VPS60-1 (Vacuolar protein sorting-associated protein 60.1), Arabidopsis thaliana

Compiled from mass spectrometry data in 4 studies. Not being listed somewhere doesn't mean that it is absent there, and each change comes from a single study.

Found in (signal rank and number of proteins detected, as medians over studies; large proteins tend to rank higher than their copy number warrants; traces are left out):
• mature pollen — #1700 of 3700 (1 study)
• whole plant — #2900 of 7600 (2 studies, 2400 to 3300)
• cell suspension culture — #3300 of 4800 (1 study)

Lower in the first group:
• Arabidopsis thaliana plants; carbon starvation vs control with carbon, in atg8 nine-gene mutant: 1.9× (n=4)